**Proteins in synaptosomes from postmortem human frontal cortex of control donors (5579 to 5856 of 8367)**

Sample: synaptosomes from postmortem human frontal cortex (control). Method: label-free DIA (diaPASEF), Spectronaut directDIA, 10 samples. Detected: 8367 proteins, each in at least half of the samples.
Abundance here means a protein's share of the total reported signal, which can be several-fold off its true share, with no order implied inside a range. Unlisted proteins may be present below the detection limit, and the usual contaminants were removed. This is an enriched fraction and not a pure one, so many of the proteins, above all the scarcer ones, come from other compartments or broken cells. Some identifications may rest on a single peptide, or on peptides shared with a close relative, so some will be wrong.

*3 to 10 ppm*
Gene,Protein name,Usual location
ABI3,ABI gene family member 3,cytoplasm
ACAP3,"Arf-GAP with coiled-coil, ANK repeat and PH domain-containing protein 3",
ADCK5,Uncharacterized aarF domain-containing protein kinase 5,membrane
ADIRF,Adipogenesis regulatory factor,nucleus
ADSS1,Adenylosuccinate synthetase isozyme 1,cytoplasm
AGTRAP,Type-1 angiotensin II receptor-associated protein,endoplasmic reticulum and Golgi
ALG11,"GDP-Man:Man(3)GlcNAc(2)-PP-Dol alpha-1,2-mannosyltransferase",endoplasmic reticulum
ALMS1,Centrosome-associated protein ALMS1,cytoplasm and cytoskeleton
ANAPC1,Anaphase-promoting complex subunit 1,
ANAPC7,Anaphase-promoting complex subunit 7,cytoplasm and cytoskeleton
ANGPTL4,Angiopoietin-related protein 4,secreted and extracellular space
APCS,Serum amyloid P-component,secreted
APH1A,Gamma-secretase subunit APH-1A,endoplasmic reticulum and Golgi
APOA1,Apolipoprotein A-I,secreted
APOC1,Apolipoprotein C-I,secreted
ARHGAP33,Rho GTPase-activating protein 33,
ARIH2,E3 ubiquitin-protein ligase ARIH2,nucleus and cytoplasm
ARL2BP,ADP-ribosylation factor-like protein 2-binding protein,cytoplasm and mitochondrion
ARL6IP4,ADP-ribosylation factor-like protein 6-interacting protein 4,nucleus and nucleolus
ARPP21,cAMP-regulated phosphoprotein 21,cytoplasm
ATL3,Atlastin-3,endoplasmic reticulum
AURKB,Aurora kinase B,nucleus and chromosome
B4GALNT1,"Beta-1,4 N-acetylgalactosaminyltransferase 1",Golgi
BBS4,BBSome complex member BBS4,cytoplasm and cytoskeleton
BET1,BET1 homolog,endoplasmic reticulum and Golgi
BLOC1S2,Biogenesis of lysosome-related organelles complex 1 subunit 2,cytoplasm and cytoskeleton
BTBD17,BTB/POZ domain-containing protein 17,secreted
C8orf33,UPF0488 protein C8orf33,
CA8,Carbonic anhydrase-related protein,
CACNG7,Voltage-dependent calcium channel gamma-7 subunit,cell membrane
CAPN7,Calpain-7,nucleus
CAPS,Calcyphosin,cytoplasm
CAVIN1,Caveolae-associated protein 1,membrane and caveola
CAVIN3,Caveolae-associated protein 3,cytoplasm and membrane
CBLB,E3 ubiquitin-protein ligase CBL-B,cytoplasm
CCSAP,"Centriole, cilia and spindle-associated protein",cytoplasm and cytoskeleton
CDH18,Cadherin-18,cell membrane
CELSR2,Cadherin EGF LAG seven-pass G-type receptor 2,cell membrane
CEMIP2,Cell surface hyaluronidase CEMIP2,cell membrane
CHIC1,Cysteine-rich hydrophobic domain-containing protein 1,cell membrane and cytoplasmic vesicle
CHLSN,Protein cholesin,secreted
CKMT2,"Creatine kinase S-type, mitochondrial",mitochondrion
CLPTM1L,Lipid scramblase CLPTM1L,endoplasmic reticulum
CNNM2,Metal transporter CNNM2,cell membrane
COMMD6,COMM domain-containing protein 6,nucleus and cytoplasm
CPS1,"Carbamoyl-phosphate synthase [ammonia], mitochondrial",mitochondrion and nucleus
CPT1B,"Carnitine O-palmitoyltransferase 1, muscle isoform",mitochondrion
CRIPT,Cysteine-rich PDZ-binding protein,cytoplasm and synapse
CROCC2,Ciliary rootlet coiled-coil protein 2,
CXCL14,C-X-C motif chemokine 14,secreted
DCUN1D2,DCN1-like protein 2,cytoplasm and nucleus
DDN,Dendrin,cell projection and dendritic spine membrane
DDO,D-aspartate oxidase,peroxisome and cytoplasm
DDX28,Probable ATP-dependent RNA helicase DDX28,nucleus and mitochondrion
DDX42,ATP-dependent RNA helicase DDX42,cytoplasm and nucleus
DNAL1,Dynein axonemal light chain 1,cytoplasm and cytoskeleton
DTNB,Dystrobrevin beta,cytoplasm and postsynaptic density
DUSP22,Dual specificity protein phosphatase 22,cytoplasm
DYNLT1,Dynein light chain Tctex-type 1,Golgi and cytoplasm
EDNRB,Endothelin receptor type B,cell membrane
EFCAB14,EF-hand calcium-binding domain-containing protein 14,
EHHADH,Peroxisomal bifunctional enzyme,peroxisome
ERBB4,Receptor tyrosine-protein kinase erbB-4,cell membrane and nucleus
EVI5,Ecotropic viral integration site 5 protein homolog,nucleus and cytoplasm
EXOSC1,Exosome complex component CSL4,nucleus and nucleolus
EXOSC4,Exosome complex component RRP41,cytoplasm and nucleus
FADS3,Fatty acid desaturase 3,endoplasmic reticulum
FAM114A2,Protein FAM114A2,
FAR1,Fatty acyl-CoA reductase 1,peroxisome
FASTKD2,"FAST kinase domain-containing protein 2, mitochondrial",mitochondrion
FAXC,Failed axon connections homolog,membrane
FBLN7,Fibulin-7,secreted and extracellular space
FBXO27,F-box only protein 27,
FDX2,"Ferredoxin-2, mitochondrial",mitochondrion
FGFBP3,Fibroblast growth factor-binding protein 3,secreted
FKBP10,Peptidyl-prolyl cis-trans isomerase FKBP10,endoplasmic reticulum
FKBP11,Peptidyl-prolyl cis-trans isomerase FKBP11,membrane
FNDC10,Fibronectin type III domain-containing protein 10,membrane
FOXO3,Forkhead box protein O3,cytoplasm and cytosol
FPGT,Fucose-1-phosphate guanylyltransferase,cytoplasm
GALK2,N-acetylgalactosamine kinase,
GGA2,ADP-ribosylation factor-binding protein GGA2,Golgi and endosome membrane
GNPTG,N-acetylglucosamine-1-phosphotransferase subunit gamma,secreted and Golgi
GOLIM4,Golgi integral membrane protein 4,Golgi and endosome membrane
GPT,Alanine aminotransferase 1,cytoplasm
GPX7,Glutathione peroxidase 7,secreted
GRAMD1A,Protein Aster-A,endoplasmic reticulum and cell membrane
GSKIP,GSK3B-interacting protein,cytoplasm and nucleus
HEATR5B,HEAT repeat-containing protein 5B,cytoplasm and perinuclear region
HS1BP3,HCLS1-binding protein 3,
HS2ST1,Heparan sulfate 2-O-sulfotransferase 1,Golgi
HSBP1,Heat shock factor-binding protein 1,nucleus
HSPA14,Heat shock 70 kDa protein 14,cytoplasm and cytosol
IFT140,Intraflagellar transport protein 140 homolog,cytoplasm and cytoskeleton
IFT52,Intraflagellar transport protein 52 homolog,cell projection and cilium
IL1RAP,Interleukin-1 receptor accessory protein,cell membrane and secreted
INPP5E,Phosphatidylinositol polyphosphate 5-phosphatase type IV,cytoplasm and cytoskeleton
INPPL1,"Phosphatidylinositol 3,4,5-trisphosphate 5-phosphatase 2",cytoplasm and cytosol
IRAG1,"Inositol 1,4,5-triphosphate receptor associated 1",cytoplasm and perinuclear region
IRAK1,Interleukin-1 receptor-associated kinase 1,cytoplasm and nucleus
IREB2,Iron-responsive element-binding protein 2,cytoplasm
IRF2BPL,Probable E3 ubiquitin-protein ligase IRF2BPL,nucleus
ITGA6,Integrin alpha-6,cell membrane
ITGAX,Integrin alpha-X,membrane
ITIH2,Inter-alpha-trypsin inhibitor heavy chain H2,secreted
ITIH5,Inter-alpha-trypsin inhibitor heavy chain H5,secreted
ITPR2,"Inositol 1,4,5-trisphosphate-gated calcium channel ITPR2",endoplasmic reticulum and cytoplasmic vesicle
JOSD1,Josephin-1,cell membrane and cytoplasm
JPT2,Jupiter microtubule associated homolog 2,cytoplasm and nucleus
KBTBD4,Kelch repeat and BTB domain-containing protein 4,
KCNIP2,A-type potassium channel modulatory protein KCNIP2,cell membrane
KIAA0319L,Dyslexia-associated protein KIAA0319-like protein,cytoplasmic granule membrane and Golgi
KIAA2013,Uncharacterized protein KIAA2013,membrane
KRIT1,Krev interaction trapped protein 1,cytoplasm and cytoskeleton
LAMA5,Laminin subunit alpha-5,secreted and extracellular space
LCN2,Neutrophil gelatinase-associated lipocalin,secreted and cytoplasmic granule lumen
LMTK2,Serine/threonine-protein kinase LMTK2,membrane
LMTK3,Serine/threonine-protein kinase LMTK3,membrane and cell projection
LNX1,E3 ubiquitin-protein ligase LNX,cytoplasm
LRCH2,Leucine-rich repeat and calponin homology domain-containing protein 2,
LRCH4,Leucine-rich repeat and calponin homology domain-containing protein 4,cell membrane
LRFN1,Leucine-rich repeat and fibronectin type III domain-containing protein 1,membrane and synapse
LRRC4C,Leucine-rich repeat-containing protein 4C,postsynaptic cell membrane
LRRTM1,Leucine-rich repeat transmembrane neuronal protein 1,cell membrane and postsynaptic cell membrane
LSM3,U6 snRNA-associated Sm-like protein LSm3,nucleus
LSM5,U6 snRNA-associated Sm-like protein LSm5,nucleus
MACIR,Macrophage immunometabolism regulator,cytoplasm and cell projection
MACROH2A1,Core histone macro-H2A.1,nucleus and chromosome
MAGT1,Dolichyl-diphosphooligosaccharide--protein glycosyltransferase subunit MAGT1,cell membrane and endoplasmic reticulum
MAPK1IP1L,MAPK-interacting and spindle-stabilizing protein-like,
MDGA1,MAM domain-containing glycosylphosphatidylinositol anchor protein 1,cell membrane
MDM1,Nuclear protein MDM1,nucleus and cytoplasm
MEMO1,Protein MEMO1,
METTL17,"Ribosome assembly protein METTL17, mitochondrial",mitochondrion
MFSD3,Major facilitator superfamily domain-containing protein 3,membrane
Mgu,Uroporphyrinogen-III synthase,cytoplasm and cytosol
MIGA1,Mitoguardin 1,mitochondrion
MINDY3,Ubiquitin carboxyl-terminal hydrolase MINDY-3,nucleus
MLST8,Target of rapamycin complex subunit LST8,lysosome and cytoplasm
MMGT1,ER membrane protein complex subunit 5,endoplasmic reticulum and Golgi
MOCS3,Adenylyltransferase and sulfurtransferase MOCS3,cytoplasm and cytosol
MORN4,MORN repeat-containing protein 4,cytoplasm and cell projection
MOSPD2,Motile sperm domain-containing protein 2,endoplasmic reticulum
MRE11,Double-strand break repair protein MRE11,nucleus and chromosome
MTHFR,Methylenetetrahydrofolate reductase (NADPH),
MTSS1,Protein MTSS 1,cytoplasm and cytoskeleton
MUL1,Mitochondrial ubiquitin ligase activator of NFKB 1,mitochondrion and peroxisome
MVK,Mevalonate kinase,cytoplasm and peroxisome
NAGA,Alpha-N-acetylgalactosaminidase,lysosome
NELFB,Negative elongation factor B,nucleus
NEURL1,E3 ubiquitin-protein ligase NEURL1,cytoplasm and perinuclear region
NFATC1,"Nuclear factor of activated T-cells, cytoplasmic 1",cytoplasm and nucleus
NGRN,Neugrin,nucleus and secreted
NHSL3,NHS-like protein 3,
NMNAT1,Nicotinamide/nicotinic acid mononucleotide adenylyltransferase 1,nucleus
NPRL2,GATOR1 complex protein NPRL2,lysosome
NTN4,Netrin-4,secreted and extracellular space
NUP93,Nuclear pore complex protein Nup93,nucleus and nuclear pore complex
OPLAH,5-oxoprolinase,cytoplasm and cytosol
OSTM1,Osteopetrosis-associated transmembrane protein 1,lysosome
OTUD7A,OTU domain-containing protein 7A,cytoplasm and nucleus
PANX1,Pannexin-1,cell membrane and endoplasmic reticulum
PBDC1,Protein PBDC1,
PCDH17,Protocadherin-17,cell membrane
PCDH8,Protocadherin-8,cell membrane and cell projection
PCDHB4,Protocadherin beta-4,cell membrane
PCP4L1,Purkinje cell protein 4-like protein 1,
PDGFRB,Platelet-derived growth factor receptor beta,cell membrane and cytoplasmic vesicle
PEDS1,Plasmanylethanolamine desaturase 1,endoplasmic reticulum
PEG10,Retrotransposon-derived protein PEG10,extracellular vesicle membrane and cytoplasm
PI4KB,Phosphatidylinositol 4-kinase beta,endomembrane system and mitochondrion
PJA1,E3 ubiquitin-protein ligase Praja-1,
PLA2G4B,Cytosolic phospholipase A2 beta,cytoplasm and cytosol
PLAAT3,Phospholipase A and acyltransferase 3,cell membrane and cytoplasm
PLCH1,"1-phosphatidylinositol 4,5-bisphosphate phosphodiesterase eta-1",cytoplasm and membrane
PLEKHF2,Pleckstrin homology domain-containing family F member 2,early endosome membrane and endoplasmic reticulum
PLIN4,Perilipin-4,cell membrane and cytoplasm
PLXNA3,Plexin-A3,cell membrane
PNMA1,Paraneoplastic antigen Ma1,nucleus and nucleolus
PNMA6A,Paraneoplastic antigen-like protein 6A,
PNPLA7,Patatin-like phospholipase domain-containing protein 7,endoplasmic reticulum and lipid droplet
PPFIBP1,Liprin-beta-1,cytoplasm and cell cortex
PPP1R2,Protein phosphatase inhibitor 2,
PPP1R3E,Protein phosphatase 1 regulatory subunit 3E,
PRPF3,U4/U6 small nuclear ribonucleoprotein Prp3,nucleus
PRPF8,Pre-mRNA-processing-splicing factor 8,nucleus
PRRC1,Protein PRRC1,Golgi and cytoplasm
PTGS1,Prostaglandin G/H synthase 1,microsome membrane and endoplasmic reticulum
PUF60,Poly(U)-binding-splicing factor PUF60,nucleus
RAB3IP,Rab-3A-interacting protein,cytoplasm and nucleus
RABAC1,Prenylated Rab acceptor protein 1,cell membrane and cytoplasm
RALYL,RNA-binding Raly-like protein,
RASA4,Ras GTPase-activating protein 4,cytoplasm and cytosol
RASGRP2,RAS guanyl-releasing protein 2,cytoplasm and cytosol
RASGRP3,Ras guanyl-releasing protein 3,
RASSF1,Ras association domain-containing protein 1,cytoplasm and cytoskeleton
RASSF5,Ras association domain-containing protein 5,cytoplasm and cytoskeleton
RETREG1,Reticulophagy regulator 1,Golgi and endoplasmic reticulum
RGS20,Regulator of G-protein signaling 20,membrane and nucleus
RHOBTB3,Rho-related BTB domain-containing protein 3,Golgi
RHOF,Rho-related GTP-binding protein RhoF,cell membrane and cytoplasm
RNF13,E3 ubiquitin-protein ligase RNF13,endoplasmic reticulum and late endosome membrane
RNF150,RING finger protein 150,membrane
RNPS1,RNA-binding protein with serine-rich domain 1,nucleus and cytoplasm
S100A16,Protein S100-A16,nucleus and nucleolus
SCG3,Secretogranin-3,cytoplasmic vesicle and secretory vesicle
SCN3A,Sodium channel protein type 3 subunit alpha,cell membrane and basal cell membrane
SCPEP1,Retinoid-inducible serine carboxypeptidase,secreted
SCRN2,Secernin-2,
SEMA4A,Semaphorin-4A,cell membrane
SERP2,Stress-associated endoplasmic reticulum protein 2,membrane and endoplasmic reticulum
SGPP1,Sphingosine-1-phosphate phosphatase 1,endoplasmic reticulum and cell membrane
SH3PXD2B,SH3 and PX domain-containing protein 2B,cytoplasm and cell projection
SH3RF1,E3 ubiquitin-protein ligase SH3RF1,cytoplasm and perinuclear region
SIPA1L2,Signal-induced proliferation-associated 1-like protein 2,
SIRPB1,Signal-regulatory protein beta-1,cell membrane
SLC11A2,Natural resistance-associated macrophage protein 2,early endosome membrane and apical cell membrane
SLC17A5,Sialin,basolateral cell membrane and cytoplasmic vesicle
SLC2A6,"Solute carrier family 2, facilitated glucose transporter member 6",lysosome
SLC35B4,Nucleotide sugar transporter SLC35B4,endoplasmic reticulum
SLC37A4,Glucose-6-phosphate exchanger SLC37A4,endoplasmic reticulum
SLC5A6,Sodium-dependent multivitamin transporter,cell membrane and apical cell membrane
SLIT2,Slit homolog 2 protein,secreted
SLITRK2,SLIT and NTRK-like protein 2,membrane and cell membrane
SLITRK4,SLIT and NTRK-like protein 4,membrane and cell membrane
SMARCA2,SWI/SNF-related matrix-associated actin-dependent regulator of chromatin subfamily A member 2,nucleus
SNAP23,Synaptosomal-associated protein 23,cell membrane and synapse
SNX33,Sorting nexin-33,cytoplasm and cytosol
SPECC1L,Cytospin-A,cytoplasm and cytoskeleton
SPG21,Maspardin,cytoplasm and cytosol
SPRY2,Protein sprouty homolog 2,cytoplasm and cytoskeleton
SSH3,Protein phosphatase Slingshot homolog 3,cytoplasm and cytoskeleton
SUMO1,Small ubiquitin-related modifier 1,nucleus and cytoplasm
SYTL4,Synaptotagmin-like protein 4,membrane and cell membrane
TACC2,Transforming acidic coiled-coil-containing protein 2,cytoplasm and nucleus
TBC1D13,TBC1 domain family member 13,membrane and cytoplasm
TBC1D22B,TBC1 domain family member 22B,
TENM1,Teneurin-1,cell membrane and nucleus
TFB2M,"Dimethyladenosine transferase 2, mitochondrial",mitochondrion
THG1L,Probable tRNA(His) guanylyltransferase,cytoplasm and mitochondrion
TIA1,Cytotoxic granule associated RNA binding protein TIA1,nucleus and cytoplasm
TINAGL1,Tubulointerstitial nephritis antigen-like,secreted
TMA16,Translation machinery-associated protein 16,nucleus
TMEM135,Transmembrane protein 135,mitochondrion and peroxisome
TMEM175,Endosomal/lysosomal proton channel TMEM175,endosome membrane and lysosome
TMEM266,Transmembrane protein 266,cell membrane and cell projection
TMOD3,Tropomodulin-3,cytoplasm and cytoskeleton
TNRC6A,Trinucleotide repeat-containing gene 6A protein,cytoplasm and p-body
TP53RK,EKC/KEOPS complex subunit TP53RK,cytoplasm and nucleus
TRA2A,Transformer-2 protein homolog alpha,nucleus
TRAK1,Trafficking kinesin-binding protein 1,cytoplasm and nucleus
TRAPPC2/TRAPPC2B,Trafficking protein particle complex subunit 2,cytoplasm and perinuclear region
TREX1,Three-prime repair exonuclease 1,nucleus and cytoplasm
TRIM47,E3 ubiquitin-protein ligase TRIM47,cytoplasm and nucleus
TRIM56,E3 ubiquitin-protein ligase TRIM56,cytoplasm
TRUB2,"Pseudouridylate synthase TRUB2, mitochondrial",mitochondrion
TUBGCP6,Gamma-tubulin complex component 6,cytoplasm and cytoskeleton
UAP1L1,UDP-N-acetylhexosamine pyrophosphorylase-like protein 1,
UFSP2,Ufm1-specific protease 2,endoplasmic reticulum and cytoplasm
ULK2,Serine/threonine-protein kinase ULK2,cytoplasmic vesicle membrane
UNC13C,Protein unc-13 homolog C,cytoplasm and membrane
USP12,Ubiquitin carboxyl-terminal hydrolase 12,nucleus and cytoplasm
USP25,Ubiquitin carboxyl-terminal hydrolase 25,cytoplasm and nucleus
USP30,Ubiquitin carboxyl-terminal hydrolase 30,mitochondrion
VMA22,Vacuolar ATPase assembly protein VMA22,endosome and lysosome
VOPP1,WW domain binding protein VOPP1,cytoplasmic vesicle membrane and late endosome membrane
VPS37D,Vacuolar protein sorting-associated protein 37D,late endosome membrane
WDFY2,WD repeat and FYVE domain-containing protein 2,endosome and early endosome
WDR19,WD repeat-containing protein 19,cell projection and cilium
WDR59,GATOR2 complex protein WDR59,lysosome
WWP1,NEDD4-like E3 ubiquitin-protein ligase WWP1,cytoplasm and cell membrane
YIPF3,Protein YIPF3,cell membrane and cytoplasm
ZCRB1,Zinc finger CCHC-type and RNA-binding motif-containing protein 1,nucleus and nucleoplasm
ZMYM3,Zinc finger MYM-type protein 3,nucleus
ZNF330,Zinc finger protein 330,nucleus and nucleolus
ZNF638,Zinc finger protein 638,nucleus
ZNF815P,Putative protein ZNF815,
ZSWIM8,Zinc finger SWIM domain-containing protein 8,cytoplasm and cytosol